## ENO1 Enolase 1 in Chlorocebus sabaeus

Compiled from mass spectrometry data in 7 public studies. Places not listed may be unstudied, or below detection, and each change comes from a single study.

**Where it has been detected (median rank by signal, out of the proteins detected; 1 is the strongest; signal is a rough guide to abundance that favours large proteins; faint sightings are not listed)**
  COS-7 cells  no. 11 of 7900 (1 study)
  Vero E6 cells (Chlorocebus sabaeus with Severe acute respiratory syndrome coronavirus 2)  no. 7 of 2900 (6 studies, 5 to 17)
  Vero E6 cells  no. 12 of 5100 (2 studies, 7 to 16)